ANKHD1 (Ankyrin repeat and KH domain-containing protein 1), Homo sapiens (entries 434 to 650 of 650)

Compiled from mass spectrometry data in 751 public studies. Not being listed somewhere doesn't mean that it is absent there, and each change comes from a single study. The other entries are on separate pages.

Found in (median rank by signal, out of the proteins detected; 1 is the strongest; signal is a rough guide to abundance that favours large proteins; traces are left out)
  NCI-H292 cells [no. 4000 of 6000 (1 study)]
  endothelial colony forming cells [no. 4800 of 8300 (1 study)]
  DKFZ-BT66 cells [no. 4000 of 5700 (1 study)]
  blood outgrowth endothelial cells [no. 4800 of 8300 (1 study)]
  cardiac organoids [no. 4300 of 6600 (1 study)]
  colorectal cancer organoids [no. 4200 of 6200 (3 studies, 2000 to 4300)]
  cardiac endothelial cells [no. 4900 of 8400 (1 study)]
  myocardium [no. 4200 of 6000 (1 study)]
  cultured adipocytes [no. 4200 of 6000 (1 study)]
  midbrain organoids [no. 4300 of 6300 (1 study)]
  microglia [no. 4700 of 7200 (1 study)]
  synovial membrane [no. 4700 of 7000 (1 study)]
  thoracic aorta [no. 4700 of 6800 (1 study)]
  jejunal enteroids [no. 4700 of 6700 (1 study)]
  prostate cancer organoids [no. 4800 of 7100 (1 study)]

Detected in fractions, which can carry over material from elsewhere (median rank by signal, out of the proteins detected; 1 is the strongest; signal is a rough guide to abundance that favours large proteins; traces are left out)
  fibroblasts, organelles (Homo sapiens with Murine respirovirus) [no. 590 of 6700 (1 study)]
  fibroblasts, organelles [no. 670 of 6700 (1 study)]
  fibroblasts, cytosol [no. 690 of 6100 (1 study)]
  fibroblasts, cytosol (Homo sapiens with Murine respirovirus) [no. 740 of 5900 (1 study)]
  K562 cells, NP-40-soluble fraction [no. 780 of 5400 (1 study)]
  Huh7 cells, cytoplasm [no. 820 of 5700 (1 study)]
  PC-3 cells, extracellular vesicles [no. 880 of 3600 (1 study)]
  fibroblasts, nucleus (Homo sapiens with Murine respirovirus) [no. 1200 of 6600 (1 study)]
  fibroblasts, nucleus [no. 1200 of 6600 (1 study)]

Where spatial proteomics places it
  nucleus (UniProt gives cytoplasm) [U2OS cells, SGBS adipocytes, THP-1 cells]
  cytosol, including cytoskeleton [HCC827 cells, MCF7 cells, NCI-H322 cells]

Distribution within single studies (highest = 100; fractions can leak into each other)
  SUM149PT cells 100, MCF7 cells 91, MDA-MB-157 cells 90, CAL-51 cells 81, down to HCC1419 cells 47
  PLB-985 cells 100, SIG-M5 cells 80, RS4;11 cells 77, Mono-Mac-6 cells 77, down to NB4 cells 45
  RPMI-7951 cells 100, A375 cells 22, SH-4 cells 14, SK-MEL-3 cells 12, down to G-361 cells 8
  A3 cells 100, Jurkat cells 96, CCRF-HSB-2 cells 89, COG-LL-332h cells 83, down to NALL-1 cells 28
  HLF cells 100, HuH-1 cells 100, SNU-182 cells 90, HLE cells 86, down to PLC/PRF/5 cells 41
  MIA PaCa-2 cells 100, Panc 10.05 cells 81, AsPC-1 cells 77, HPAC cells 77, down to SW1990 cells 47
  HuH-1 cells 100, HLF cells 99, PH5CM-LTb1 cells 90, SNU-182 cells 89, down to PLC/PRF/5 cells 41
  fractions of neural stem cells: cytosol 100, whole 84, nucleus 47
  fractions of HEK293T cells: whole 100, microsomes 72, REEP5-positive ER membrane vesicles 45

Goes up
  PRDX6 knockdown vs control siRNA, in human A549 lung carcinoma cells: 4.2-fold (n=3)
  EBV infection (2 days) vs uninfected, in primary B cells isolated from human peripheral blood and cultured: 1.6-fold (n=3)
  EBV infection (4 days) vs uninfected, in primary B cells isolated from human peripheral blood and cultured: 1.5-fold (n=3)
  EBV infection (7 days) vs uninfected, in primary B cells isolated from human peripheral blood and cultured: 1.5-fold (n=3)
  EBV infection (14 days) vs uninfected, in primary B cells isolated from human peripheral blood and cultured: 1.4-fold (n=3)
  EBV infection (28 days) vs uninfected, in primary B cells isolated from human peripheral blood and cultured: 1.3-fold (n=3)
  BT-549 triple-negative breast cancer cells vs non-tumorigenic MCF-10A cells, in human BT-549 breast cancer cells vs human MCF-10A breast epithelial cells: 2-fold (n=9)
  colorectal cancer tumor vs adjacent normal tissue, in colon tissue from colorectal cancer patients: 1.8-fold (n=45)
  STM METTL3 inhibitor vs DMSO, in secreted proteins in conditioned medium of cultured human cells: 1.6-fold (n=4)
  NAA35 knockout vs wild type, in human HAP1 cells: 9-fold (n=4)
  Httex1 72Q vs Httex1 16Q, in urea-soluble insoluble fraction of human HEK293 cells transfected with huntingtin exon 1 constructs: 120-fold (n=3)
  Httex1 72Q-GFP vs GFP alone, in urea-soluble insoluble fraction of human HEK293 cells transfected with huntingtin exon 1 constructs: 31-fold (n=3)
  day 1 vs day 0 of neuronal differentiation, in H9 human embryonic stem cells differentiating into induced neurons by NGN2 induction: 1.4-fold (n=2)
  day 2 vs day 0 of neuronal differentiation, in H9 human embryonic stem cells differentiating into induced neurons by NGN2 induction: 1.4-fold (n=2)
  day 4 vs day 0 of neuronal differentiation, in H9 human embryonic stem cells differentiating into induced neurons by NGN2 induction: 1.5-fold (n=2)
  day 6 vs day 0 of neuronal differentiation, in H9 human embryonic stem cells differentiating into induced neurons by NGN2 induction: 1.4-fold (n=2)
  JC polyomavirus infection (day 21) vs mock infection, in small extracellular vesicles from the supernatant of human iPSC-derived astrocytes: 3.2-fold (n=4)
  JC polyomavirus infection (day 28) vs mock infection, in small extracellular vesicles from the supernatant of human iPSC-derived astrocytes: 3.2-fold (n=4)
  hepatocellular carcinoma tumor vs adjacent non-tumor tissue, in liver tissue from patients with hepatocellular carcinoma: 3.8-fold (n=124)
  FGF2 (24 h) vs control, in human MCF-7 breast cancer cells: 1.5-fold (n=3)
  differentiated vs undifferentiated, wild type, in human SH-SY5Y neuroblastoma cells: 1.7-fold (n=3)
  2 days after wounding vs 1 day after wounding, in full-thickness skin biopsies from leg wounds of healthy older adults: 1.4-fold (n=14)
  7 days after wounding vs 1 day after wounding, in full-thickness skin biopsies from leg wounds of healthy older adults: 1.4-fold (n=14)
  CPSF6 knockdown vs non-silencing control, both at 32 °C, in human U-2 OS osteosarcoma cells: 1.9-fold (n=4)
  etoposide-resistant WERI-ETOR vs parental WERI-RB1, in human WERI-RB1 retinoblastoma cells: 1.8-fold (n=5)

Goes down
  gefitinib (48 h) vs untreated, both with control siRNA, in human A431 epidermoid carcinoma cells: 1.4-fold (n=3)
  PR8 virus with NS1 F103/M106 infection vs mock, in human A549 cells: 1.6-fold (n=6)
  prototypic OROV BeAn infection vs mock, in brain organoids derived from human induced pluripotent stem cells: 2.2-fold (n=3)
  novel reassortant OROV infection vs mock, in brain organoids derived from human induced pluripotent stem cells: 2.2-fold (n=3)
  TWS119 (7 µmol/L) vs DMSO, in chronically stimulated human primary CD8+ T cells expanded in culture: 1.9-fold (n=3)
  cortical organoids (IDMA medium) vs undifferentiated iPSCs, in 10-week cortical organoids differentiated from human induced pluripotent stem cells vs human induced pluripotent stem cells (UCLiOO017-A-1 line): quantified only in iPSC (n=3)
  hypoxia (1% O2, 1 week) vs normoxia (21% O2), in human HEK293 wild-type cells: 1.7-fold (n=3)
  MVA infection (12 h) vs mock-infected, in human HFFF-TERT telomerase-immortalised foreskin fibroblasts: 1.4-fold (n=2)
  narciclasine (24 h) vs DMSO, in human HMC3 microglial cells: 1.6-fold (n=3)
  50 µM mitragynine (24 h) vs DMSO vehicle, in human HT-29 colorectal adenocarcinoma cells: 1.5-fold (n=5)
  day 7 vs day 0 of differentiation, in human imBMEP-A immortalized bone marrow erythroid progenitor cells: 9.6-fold (n=8)
  Ngn2-induced neurons (18 days) vs hiPSCs, in human hiPSC-derived Ngn2-induced neurons vs human hiPSCs: 2-fold (n=2)
  day 7 of neuronal induction vs undifferentiated iPSCs, in human iPSC-derived cells carrying doxycycline-inducible NGN2, cultured feeder-free: 1.6-fold (n=3)
  day 14 of neuronal induction vs undifferentiated iPSCs, in human iPSC-derived cells carrying doxycycline-inducible NGN2, cultured feeder-free: 1.7-fold (n=3)
  day 60 vs day 5 of maturation, wild type, in human iPSC-derived cardiomyocytes: 3.5-fold (n=3)
  day 60 vs day 5 of maturation, cTnC D65A mutant, in human iPSC-derived cardiomyocytes: 3.7-fold (n=3)
  day 7 of neuronal differentiation vs undifferentiated iPSCs, in human KOLF2.1J iPSCs differentiated into neurons in culture: 1.9-fold (n=5)
  day 10 of neuronal differentiation vs undifferentiated iPSCs, in human KOLF2.1J iPSCs differentiated into neurons in culture: 2.3-fold (n=5)
  day 14 of neuronal differentiation vs undifferentiated iPSCs, in human KOLF2.1J iPSCs differentiated into neurons in culture: 3.1-fold (n=5)
  day 21 of neuronal differentiation vs undifferentiated iPSCs, in human KOLF2.1J iPSCs differentiated into neurons in culture: 3.2-fold (n=5)
  day 28 of neuronal differentiation vs undifferentiated iPSCs, in human KOLF2.1J iPSCs differentiated into neurons in culture: 3-fold (n=5)
  day 5 vs day 0 of doxycycline-induced NGN3 differentiation, in human NGN3-inducible iPSC-derived neurons (NGN3m line) differentiated in culture: 1.5-fold (n=3)
  day 7 of differentiation vs day 0 iPSCs, in human Ff-I01 iPSCs differentiated into hepatocyte-like cells in 2D culture: 2-fold (n=3)
  day 9 of differentiation vs day 0 iPSCs, in human Ff-I01 iPSCs differentiated into hepatocyte-like cells in 2D culture: 1.9-fold (n=3)
  day 11 of differentiation vs day 0 iPSCs, in human Ff-I01 iPSCs differentiated into hepatocyte-like cells in 2D culture: 1.5-fold (n=3)
  day 13 of differentiation vs day 0 iPSCs, in human Ff-I01 iPSCs differentiated into hepatocyte-like cells in 2D culture: 1.3-fold (n=3); this study has 2 more such comparisons
  PMA vs untreated, in SNORD127-inactivated cells, in human K562 cells with SNORD127 gene inactivated: 1.6-fold (n=3)
  PMA vs untreated, in SNORD91A-inactivated cells, in human K562 cells with SNORD91A gene inactivated: 1.5-fold (n=4)
  day 15 of differentiation vs day 0, wild type, in human LUHMES cells differentiated towards neurons in culture: 1.7-fold (n=3)
  PMA vs untreated, in human MO3.13 oligodendroglial cell line: 1.7-fold (n=3)
  500 nM brequinar (7 days) vs DMSO, in human PaTu-8902 pancreatic cancer cells: 1.4-fold (n=3)
  5 uM brequinar (24 h) vs DMSO, in human PaTu-8988T pancreatic cancer cells: 1.6-fold (n=3)
  day 18 vs day 0 of neuronal induction, 2D culture, in human ReNcell neural stem cells differentiated into neurons: 1.4-fold (n=2)
  day 8 vs day 0 of neuronal induction, 3D culture, in human ReNcell neural stem cells differentiated into neurons: 1.4-fold (n=2)
  day 18 vs day 0 of neuronal induction, 3D culture, in human ReNcell neural stem cells differentiated into neurons: 1.5-fold (n=2)
  palbociclib 6 days vs 2 days, in human RPE1 cells arrested in G1 with palbociclib: 1.3-fold (n=3)
  retinoic acid then retinoic acid plus TPA in 10% FBS for 6 days vs undifferentiated, in human SH-SY5Y neuroblastoma cells: 1.6-fold (n=3)
  day 90 vs day 60, in intact dorsal forebrain-enriched telencephalic organoids grown from human H9 embryonic stem cells: 1.3-fold (n=3)
  32 °C vs 37 °C in non-silencing control cells, in human U-2 OS osteosarcoma cells: 1.6-fold (n=4)
  fibroid vs myometrium, in uterine fibroid tissue from women undergoing surgery vs uterine myometrium tissue from women undergoing surgery for uterine fibroids: 1.3-fold (n=39)
  reconditioning with whole blood vs decellularized, in tissue-engineered human veins: 1.5-fold (n=15)

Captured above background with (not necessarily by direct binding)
  V5-CT45 pull-down vs V5 alone, in anti-V5 pull-downs from human COV318 ovarian cancer cells: quantified only in COV318 V5-CT45 (n=3)
  TurboID-KCNK3 pull-down vs YFP or empty-vector control, in streptavidin pull-downs of biotinylated proteins from human cells expressing TurboID constructs: quantified only in TurboID-KCNK3 (n=4)
  BirA-ADAR1 p150 vs BirA-GFP, untreated, in BioID proximity-labeling pull-downs from human Flp-In T-REx 293 cells: 4.1-fold (n=3)
  BirA-ADAR1 p150 vs BirA-GFP, both interferon alpha 2a treated, in BioID proximity-labeling pull-downs from human Flp-In T-REx 293 cells: 4.5-fold (n=3)
  BirA-ADAR1 p150 vs BirA-GFP, both poly(I:C) treated, in BioID proximity-labeling pull-downs from human Flp-In T-REx 293 cells: 4-fold (n=3)
  BirA-ADAR1 p150 EAA mutant vs BirA-GFP, both interferon alpha 2a treated, in BioID proximity-labeling pull-downs from human Flp-In T-REx 293 cells: 2.3-fold (n=3)
  BirA-ADAR1 p150 EAA mutant vs BirA-GFP, both poly(I:C) treated, in BioID proximity-labeling pull-downs from human Flp-In T-REx 293 cells: 2-fold (n=3)
  RNA1.2 sense probe vs antisense probe, in lncRNA RAP-MS pull-downs from human foreskin fibroblasts lytically infected with HCMV Toledo: quantified only in RNA1.2 sense (n=2)
  RNA4.9 sense probe vs antisense probe, in lncRNA RAP-MS pull-downs from human foreskin fibroblasts lytically infected with HCMV Toledo: quantified only in RNA4.9 sense (n=2)
  TurboID-PARP7 pull-down vs parental cells without TurboID, in streptavidin pull-downs of biotinylated proteins from human HAP1 cells: quantified only in TurboID-PARP7 (n=3)
  BioID2-CLUH vs GFP-BioID2, in streptavidin pull-downs of biotinylated proteins from human HCT116 cells: 2.5-fold (n=3)
  RNPS1 C-terminal deletion-TurboID vs NLS-TurboID control, in streptavidin pull-downs of biotinylated proteins from human HEK293 Flp-In T-REx cells expressing FLAG-TurboID constructs: quantified only in RNPS1 DelC (n=4)
  RNPS1 RRM-TurboID vs NLS-TurboID control, in streptavidin pull-downs of biotinylated proteins from human HEK293 Flp-In T-REx cells expressing FLAG-TurboID constructs: quantified only in RNPS1 RRM (n=4)
  EPOP L40A pull-down vs GFP alone, in anti-FLAG pull-downs from human HEK293 cells stably expressing FLAG-HA-EPOP vs anti-FLAG pull-downs from human HEK293 cells stably expressing FLAG-HA-GFP: quantified only in EPOP L40A (n=4)
  EPOP C-terminal mutant pull-down vs GFP alone, in anti-FLAG pull-downs from human HEK293 cells stably expressing FLAG-HA-EPOP vs anti-FLAG pull-downs from human HEK293 cells stably expressing FLAG-HA-GFP: quantified only in EPOP Cterm mutant (n=4)
  TurboID-SCAPER pull-down vs untagged cells, both with combretastatin A4, in streptavidin pull-downs of biotinylated proteins from human Flp-In T-REx HEK293 cells: 4.3-fold (n=2)
  eGFP-FAN1 pull-down vs parental cells without GFP-FAN1, in GFP-Trap pull-downs from nuclear-enriched extracts of human HEK293 Flp-In T-REx cells: quantified only in eGFP-FAN1 bait (n=4)
  Flag-GNL3 pull-down vs Flag vector control pull-down, in anti-Flag pull-downs from human HEK293 cells stably expressing Flag vector or Flag-GNL3: quantified only in Flag-GNL3 (n=3)
  TurboID-RNF10 (24 h) pull-down vs TurboID-eGFP (6 h induction) pull-down, in streptavidin pull-downs of biotinylated proteins from human HEK293 Flp-In cells expressing TurboID-RNF10 vs streptavidin pull-downs of biotinylated proteins from human HEK293 Flp-In cells expressing TurboID-eGFP: 2.5-fold (n=3)
  BirA*-LSD1 pull-down vs BirA*-NLS, in streptavidin pull-downs from human HEK293T cells transiently expressing BirA* fusion proteins: 2.3-fold (n=3)
  BirA*-CoREST1 pull-down vs BirA*-NLS, in streptavidin pull-downs from human HEK293T cells transiently expressing BirA* fusion proteins: 2.4-fold (n=3)
  GFP-TRIB3 pull-down vs GFP alone, in anti-GFP pull-downs from human HEK293T cells transiently expressing GFP-fusion proteins: 16-fold (n=3)
  GFP-TRIB3 N-terminal deletion pull-down vs GFP alone, in anti-GFP pull-downs from human HEK293T cells transiently expressing GFP-fusion proteins: 12-fold (n=3)
  GFP-TRIB3 C-terminal deletion pull-down vs GFP alone, in anti-GFP pull-downs from human HEK293T cells transiently expressing GFP-fusion proteins: 23-fold (n=3)
  BirA-SMN vs BirA alone, in streptavidin pull-downs of biotinylated proteins from human HEK293T cells expressing BirA fusions: 2.3-fold (n=3)
  BioID2-MAP4K4 (N-terminal fusion) pull-down vs BioID2 alone, in streptavidin pull-downs of biotinylated proteins from human HEK-293T cells expressing BioID2: 5.3-fold (n=3)
  APEX2-SEC12 vs APEX2 alone, in parental cells, in human 293T cells expressing APEX2 alone or APEX2-tagged ER exit site components: quantified only in PAR SEC12 (n=4)
  APEX2-SEC13 vs APEX2 alone, in parental cells, in human 293T cells expressing APEX2 alone or APEX2-tagged ER exit site components: quantified only in PAR SEC13 (n=4)
  APEX2-SEC23B vs APEX2 alone, in parental cells, in human 293T cells expressing APEX2 alone or APEX2-tagged ER exit site components: quantified only in PAR SEC23B (n=4)
  APEX2-SEC24A vs APEX2 alone, in parental cells, in human 293T cells expressing APEX2 alone or APEX2-tagged ER exit site components: quantified only in PAR SEC24A (n=4); this study has 5 more such comparisons
  TurboID-FOXI1 pull-down vs TurboID alone, in streptavidin pull-downs from human 293T cells expressing TurboID: 2.9-fold (n=3)
  TurboID-FOXN4 pull-down vs TurboID alone, in streptavidin pull-downs from human 293T cells expressing TurboID: 5.5-fold (n=3)
  TRMT112-BirA* pull-down vs BirA* alone, in BioID streptavidin pull-downs from human HEK293T cells: 3.7-fold (n=5)
  TRMT112-BirA* pull-down vs eGFP-BirA*, in BioID streptavidin pull-downs from human HEK293T cells: 2.8-fold (n=5)
  ZNF746 miniTurbo pull-down (DMSO) vs NLS-miniTurbo control, in streptavidin pull-downs of biotinylated proteins from human HEK293T cells expressing miniTurbo fusions: 18-fold (n=3)
  TurboID::SQSTM1 pull-down vs TurboID alone, in streptavidin pull-downs of biotinylated proteins from human HEK-293T cells transduced with lentiviral constructs: 3.6-fold (n=4)
  NUDT5 Y74F-3xFlag pull-down vs untagged control pull-down, in anti-FLAG pull-downs from human HEK293T cells: 3.3-fold (n=3, technical repeats)
  HBc-HA pull-down vs empty vector control pull-down, in anti-HA pull-downs from human HepG2-NTCP cells transfected with empty vector or HA-tagged hepatitis B virus core protein: quantified only in HBc-HA (n=3)
  POU5F1B-HA pull-down vs GFP control, in anti-HA pull-downs from human HT29 colorectal cancer cells with doxycycline-induced transgene: 2.3-fold (n=3)
  Kv1.3-TurboID fusion pull-down vs non-TurboID control pull-down, in streptavidin pull-downs of biotinylated proteins from human Jurkat T cells: quantified only in Kv1.3-TurboID (n=3)
  UltraID-MALT1 wild type vs UltraID-P2A-MALT1 control, in streptavidin pull-downs of biotin-labelled proteins from MALT1-knockout Jurkat cells reconstituted with UltraID constructs: 8.9-fold (n=3)
  IFNAR2-TurboID vs Lyn11-GFP-TurboID, no IFN-α2, in streptavidin pull-downs of biotinylated proteins from human MRC-5/hTERT lung fibroblasts expressing TurboID fusions: quantified only in IFNAR2 0 min (n=3)
  IFNAR2-TurboID vs Lyn11-GFP-TurboID, both with IFN-α2 for 60 min, in streptavidin pull-downs of biotinylated proteins from human MRC-5/hTERT lung fibroblasts expressing TurboID fusions: quantified only in IFNAR2 60 min (n=3)
  TYK2-TurboID vs TurboID-GFP-NES, no IFN-α2, in streptavidin pull-downs of biotinylated proteins from human MRC-5/hTERT lung fibroblasts expressing TurboID fusions: 2.3-fold (n=3)
  TYK2-TurboID vs TurboID-GFP-NES, both with IFN-α2 for 120 min, in streptavidin pull-downs of biotinylated proteins from human MRC-5/hTERT lung fibroblasts expressing TurboID fusions: 3.1-fold (n=3)
  UV crosslinked vs non-crosslinked, in RNA-binding protein eRIC pull-downs from cultured patient-derived human osteosarcoma cells: 2.2-fold (n=8)
  miniTurbo-mCherry-p62 proximity labelling vs mCherry-p62 without miniTurbo, in streptavidin pull-downs of biotinylated proteins from human RPE1 cells stably expressing mCherry-p62: 2.1-fold (n=4)
  StcE E447D pull-down vs unenriched lysate, in StcE E447D mucin pull-downs from human SK-BR-3 breast cancer cell lysate vs human SK-BR-3 breast cancer cell lysate: 530-fold (n=3)
  MX2-TurboID fusion vs TurboID released from MX2 (T2A control), no interferon, in streptavidin pull-downs of biotinylated proteins from human U87-MG cells expressing doxycycline-induced MX2 constructs with TurboID: 3.8-fold (n=4)
  MX2-TurboID fusion vs TurboID released from MX2 (T2A control), both infected with HSV-1, in streptavidin pull-downs of biotinylated proteins from human U87-MG cells expressing doxycycline-induced MX2 constructs with TurboID: 3.8-fold (n=4)
  TurboID-MAFG proximity labeling vs TurboID-NLS control, in streptavidin pull-downs of biotinylated proteins from human WM164 melanoma cells expressing TurboID: 2.7-fold (n=3)

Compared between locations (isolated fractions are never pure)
  nucleus vs cytosol, resting cells, in Homo sapiens CD4+ T cells: 2.4-fold lower (n=3)
  nuclear fraction vs cytoplasmic fraction, in Homo sapiens HEK293F cells: 1.7-fold lower (n=4)
  microsomes vs cell lysate, in human HEK293T cells expressing cleavable epitope-tagged REEP5: 1.4-fold lower (n=3)
  HT-29 cells vs iPSCs, in Homo sapiens: 1.5-fold higher (n=3)
  nucleus vs whole cell input, in human neural stem cells: 1.5-fold lower (n=4)
  nucleus vs cytosol, in human neural stem cells: 1.9-fold lower (n=4)
  RKO cells vs iPSCs, in Homo sapiens: 1.5-fold higher (n=3)

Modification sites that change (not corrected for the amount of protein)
  S1429 phosphorylation (Q8IWZ3): 30 min anti-IgM stimulation vs unstimulated, both with DMSO solvent, in human BL-2 Burkitt lymphoma cells: 1.5-fold lower (n=2)
  S1593 phosphorylation (Q8IWZ3): DYRK1A(WT)-SFB overexpression vs parental, in human RPE-1 retinal pigment epithelial cells: 1.5-fold higher (n=4)
  S1593 phosphorylation (Q8IWZ3): kinase-dead DYRK1A(K188R)-SFB vs wild-type DYRK1A-SFB overexpression, in human RPE-1 retinal pigment epithelial cells: 1.6-fold lower (n=4)
  S1665 phosphorylation (Q8IWZ3): 30 min anti-IgM stimulation vs unstimulated, both with DMSO solvent, in human BL-2 Burkitt lymphoma cells: 1.8-fold higher (n=2)
  S1669 phosphorylation (Q8IWZ3): LB-100 (4 µM, 12 h) vs untreated, in human SW-480 colorectal adenocarcinoma cells: quantified only in untreated (n=4)
  S1670 phosphorylation (Q8IWZ3): HBSS starvation (1 h) vs fed DMEM, in human A549 cells: 2.1-fold lower (n=6)
  S1670 phosphorylation (Q8IWZ3): 30 min anti-IgM stimulation vs unstimulated, both with DMSO solvent, in human BL-2 Burkitt lymphoma cells: 1.7-fold lower (n=2)
  S1670 phosphorylation (Q8IWZ3): MRTX1257 (24 h) vs DMSO, in human NCI-H358 lung cancer cells: 1.9-fold lower (n=4)
  S1670 phosphorylation (Q8IWZ3): Salmonella infection (30 min) vs uninfected, in human HCT116 cells: 2.9-fold lower (n=3)
  S1670 phosphorylation (Q8IWZ3): vvDD-IL2 vaccinia virus infection vs mock, in human PANC-1 pancreatic carcinoma cells: 1.3-fold lower (n=4)
  S1670 phosphorylation (Q8IWZ3): DYRK1B-SFB overexpression (doxycycline, 36 h) vs DYRK1B control line, in human RPE1 epithelial cells: 3.3-fold lower (n=2)
  S1670 phosphorylation (Q8IWZ3): DYRK1A(WT)-SFB overexpression vs parental, in human RPE-1 retinal pigment epithelial cells: 3.4-fold lower (n=4)
  S1670 phosphorylation (Q8IWZ3): kinase-dead DYRK1A(K188R)-SFB vs wild-type DYRK1A-SFB overexpression, in human RPE-1 retinal pigment epithelial cells: 3.4-fold higher (n=4)
  S1670 phosphorylation (Q8IWZ3): 4 days vs 0 min of differentiation, in human pluripotent stem cells differentiating into cerebral organoids: 1.6-fold lower (n=4)
  S1670 phosphorylation (Q8IWZ3): 8 days vs 0 min of differentiation, in human pluripotent stem cells differentiating into cerebral organoids: 1.6-fold lower (n=4)
  S1670 phosphorylation (Q8IWZ3): LB-100 (4 µM, 12 h) vs untreated, in human SW-480 colorectal adenocarcinoma cells: quantified only in LB-100 (n=4)
  S1670 phosphorylation (Q8IWZ3): MRTX1257 (24 h) vs DMSO, in human SW837 colorectal cancer cells: 1.7-fold lower (n=4)
  S1670 phosphorylation (Q8IWZ3): 10 µM ALGERNON (72 h) vs untreated, in human U251 glioblastoma cells: 3.5-fold higher (n=4)
  S1679 phosphorylation (Q8IWZ3): hypoxia and glucose deprivation vs normoxia and glucose-replete, in human 5637 bladder cancer cells: 1.9-fold lower (n=3)
  S1679 phosphorylation (Q8IWZ3): 10% serum (10 min) vs untreated, in human DLD-1 cells: 5.5-fold lower (n=4)
  S1679 phosphorylation (Q8IWZ3): orthochromatic stage vs polychromatophilic stage, in FACS-sorted erythroid cells from in vitro differentiation of human CD34+ hematopoietic stem and progenitor cells: 4.4-fold lower (n=4)
  S1679 phosphorylation (Q8IWZ3): 10% serum (10 min) vs untreated, in human HaCaT cells: 41-fold lower (n=4)
  S1679 phosphorylation (Q8IWZ3): MRTX1257 (24 h) vs DMSO, in human MIA PaCa-2 pancreatic cancer cells: 1.8-fold lower (n=4)
  S1679 phosphorylation (Q8IWZ3): cisplatin for 24 h vs untreated, V5 control cells, in human OVCAR5 ovarian cancer cells: 1.8-fold lower (n=4)
  S1679 phosphorylation (Q8IWZ3): cisplatin for 24 h vs untreated, V5-CT45 cells, in human OVCAR5 ovarian cancer cells: 2.7-fold lower (n=4)
  S1679 phosphorylation (Q8IWZ3): vvDD-IL2 vaccinia virus infection vs mock, in human PANC-1 pancreatic carcinoma cells: 1.5-fold lower (n=4)
  S1679 phosphorylation (Q8IWZ3): copanlisib plus subasumstat (24 h) vs vehicle control (24 h), in human pancreatic ductal adenocarcinoma cells: 2-fold lower (n=3)
  S1679 phosphorylation (Q8IWZ3): DYRK1B-SFB overexpression (doxycycline, 36 h) vs DYRK1B control line, in human RPE1 epithelial cells: 2.1-fold lower (n=2)
  S1679 phosphorylation (Q8IWZ3): MRTX1257 (24 h) vs DMSO, in human SW837 colorectal cancer cells: 2.2-fold lower (n=4)
  S198 phosphorylation (Q8IWZ3): vvDD-IL2 vaccinia virus infection vs mock, in human PANC-1 pancreatic carcinoma cells: 2.5-fold higher (n=4)
  S64 phosphorylation (Q8IWZ3): 30 min anti-IgM stimulation vs unstimulated, both with DMSO solvent, in human BL-2 Burkitt lymphoma cells: 2-fold higher (n=2)
  S64 phosphorylation (Q8IWZ3): vvDD-IL2 vaccinia virus infection vs mock, in human PANC-1 pancreatic carcinoma cells: 1.6-fold higher (n=4)
  S803 phosphorylation (Q8IWZ3): 10% serum (10 min) vs untreated, in human BT-474 cells: 3.7-fold lower (n=4)
  S803 phosphorylation (Q8IWZ3): 10% serum (10 min) vs untreated, in human cardiac myocytes (HCM) in culture: 1.9-fold lower (n=4)
  S93 and/or S95 phosphorylation (Q8IWZ3): 2 µM rosiglitazone vs solvent control, in differentiated human SGBS adipocytes at day 12: 1.9-fold higher (n=4)
  T1538 phosphorylation (Q8IWZ3): 30 min anti-IgM stimulation vs unstimulated, both with DMSO solvent, in human BL-2 Burkitt lymphoma cells: 1.7-fold lower (n=2)
  T1538 phosphorylation (Q8IWZ3): 10% serum (10 min) vs untreated, in human cardiac myocytes (HCM) in culture: 11-fold lower (n=4)
  T1538 phosphorylation (Q8IWZ3): VEGFA (15 min) vs untreated, in human coronary artery endothelial cells in culture: 2.4-fold lower (n=4)
  T1538 phosphorylation (Q8IWZ3): 10% serum (10 min) vs untreated, in human HaCaT cells: 7.6-fold lower (n=4)
  T1538 phosphorylation (Q8IWZ3): glucagon vs vehicle, in human hepatocellular carcinoma cells, phosphopeptide-enriched: 2.9-fold lower (n=4)
  T1538 phosphorylation (Q8IWZ3): 10% serum (10 min) vs untreated, in human ML-1 cells: 4.8-fold lower (n=4)
  T1538 phosphorylation (Q8IWZ3): vvDD-IL2 vaccinia virus infection vs mock, in human PANC-1 pancreatic carcinoma cells: 1.5-fold lower (n=4)
  T1538 phosphorylation (Q8IWZ3): 4 days vs 0 min of differentiation, in human pluripotent stem cells differentiating into cerebral organoids: 1.6-fold lower (n=4)
  T1538 phosphorylation (Q8IWZ3): LB-100 (4 µM, 12 h) vs untreated, in human SW-480 colorectal adenocarcinoma cells: 1.5-fold higher (n=4)
  T1553 phosphorylation (Q8IWZ3): 10% serum (10 min) vs untreated, in human DLD-1 cells: 9-fold lower (n=4)
  T1599 phosphorylation (Q8IWZ3): kinase-dead DYRK1A(K188R)-SFB vs wild-type DYRK1A-SFB overexpression, in human RPE-1 retinal pigment epithelial cells: 1.7-fold lower (n=4)
  T1653 phosphorylation (Q8IWZ3): 30 min anti-IgM stimulation vs unstimulated, both with DMSO solvent, in human BL-2 Burkitt lymphoma cells: 2.1-fold lower (n=2)
  T1653 phosphorylation (Q8IWZ3): USP7 inhibitor (2 h) vs untreated, in human retinal pigment epithelial cells: 1.4-fold higher (n=3)
  T1653 phosphorylation (Q8IWZ3): USP7 inhibitor (4 h) vs untreated, in human retinal pigment epithelial cells: 1.8-fold higher (n=2)
  T1653 phosphorylation (Q8IWZ3): okadaic acid vs untreated, in human retinal pigment epithelial cells: 1.4-fold higher (n=3)
  T2323 phosphorylation (Q8IWZ3): 10% serum (10 min) vs untreated, in human cardiac myocytes (HCM) in culture: 4.8-fold higher (n=4)
  T2323 phosphorylation (Q8IWZ3): bFGF (50 ng/ml, 5 min) vs PBS, both with Prostetin pretreatment, in human D425 medulloblastoma cells: 1.6-fold higher (n=3)
  T2323 phosphorylation (Q8IWZ3): 10% serum (10 min) vs untreated, in human ML-1 cells: 1.9-fold higher (n=4)
  T86 phosphorylation (Q8IWZ3): 2 µM rosiglitazone vs solvent control, in differentiated human SGBS adipocytes at day 12: 1.6-fold higher (n=4)
  Y1625 phosphotyrosine (Q8IWZ3): pirtobrutinib vs DMSO in wild-type BTK cells, in human TMD8 lymphoma cells expressing BTK: 1.4-fold higher (n=2)
  Y1661 phosphorylation (Q8IWZ3): 10% serum (10 min) vs untreated, in human cardiac myocytes (HCM) in culture: 4.1-fold higher (n=4)
  Y1661 phosphotyrosine (Q8IWZ3): pirtobrutinib vs DMSO in wild-type BTK cells, in human TMD8 lymphoma cells expressing BTK: 1.4-fold lower (n=2)
  Y1661 phosphotyrosine (Q8IWZ3): pirtobrutinib vs DMSO in BTK L528W cells, in human TMD8 lymphoma cells expressing BTK: 1.3-fold lower (n=3)